**Oryza sativa CEBIP – Chitin elicitor-binding protein [Q8H8C7]**

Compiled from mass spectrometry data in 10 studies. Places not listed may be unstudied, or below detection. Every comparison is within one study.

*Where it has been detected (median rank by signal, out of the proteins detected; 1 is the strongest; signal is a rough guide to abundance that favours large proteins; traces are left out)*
leaf (Oryza sativa with Magnaporthe oryzae); no. 58 of 2300 (1 study)
seedling; no. 280 of 4200 (1 study)
leaf; no. 500 of 4500 (8 studies, middle half 310 to 710)
leaf (Oryza sativa with Schizotetranychus oryzae); no. 190 of 510 (1 study)
shoot; no. 1300 of 4300 (1 study)
shoot (Oryza sativa with Rhizoctonia solani); no. 1500 of 4300 (1 study)
seed; no. 3300 of 6000 (1 study)

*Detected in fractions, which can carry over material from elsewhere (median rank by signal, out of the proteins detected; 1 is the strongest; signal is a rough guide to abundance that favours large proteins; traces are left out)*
shoot, extracellular vesicles (Oryza sativa with Rhizoctonia solani); no. 53 of 3300 (1 study)
shoot, extracellular vesicles; no. 120 of 3900 (1 study)

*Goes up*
leaves of greenhouse-grown Oryza sativa cv. Nipponbare plants; Schizotetranychus oryzae infestation vs control: 1.6× (n=3)

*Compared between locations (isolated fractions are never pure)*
Oryza sativa; seed vs leaf: 9× lower (n=3)